# VIT_14s0066g00340, GHMP kinase N-terminal domain-containing protein, Vitis vinifera

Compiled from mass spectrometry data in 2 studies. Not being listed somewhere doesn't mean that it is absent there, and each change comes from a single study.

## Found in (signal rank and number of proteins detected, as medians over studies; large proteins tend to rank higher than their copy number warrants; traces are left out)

- berry mesocarp | rank 570 of 1400 (1 study)
- leaf | rank 1400 of 2900 (1 study)
- leaf (Vitis vinifera with Grapevine red blotch virus) | rank 1500 of 3000 (1 study)

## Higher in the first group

- veraison vs pre-veraison — berry mesocarp of Niagara Rosada grapevine — 1.5x (n=3)